Rattus norvegicus Prkg2 – cGMP-dependent protein kinase 2 [Q64595]

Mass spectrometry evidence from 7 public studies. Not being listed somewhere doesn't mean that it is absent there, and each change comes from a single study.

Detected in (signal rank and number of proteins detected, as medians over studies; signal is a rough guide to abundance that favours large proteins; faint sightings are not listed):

- frontal cortex	no. 1300 of 6700 (1 study)
- lateral septum	no. 1500 of 3800 (1 study)
- medial prefrontal cortex	no. 2400 of 4500 (1 study)
- cerebellum molecular layer	no. 3000 of 5100 (1 study)
- hippocampus	no. 4100 of 8500 (2 studies, 3700 to 4400)

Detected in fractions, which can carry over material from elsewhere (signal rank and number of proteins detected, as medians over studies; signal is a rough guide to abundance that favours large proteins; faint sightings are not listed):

- frontal cortex, synaptosomes	no. 900 of 6700 (1 study)

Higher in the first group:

- NHE6 knockout vs wild type [hippocampus of 8.5-month-old male rats]: 1.4x (n=7)

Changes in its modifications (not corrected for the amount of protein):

- S92 phosphorylation (Q64595): cyclosporine A (3 weeks) vs saline vehicle [kidney of Wistar rats]: 1.3x lower (n=4)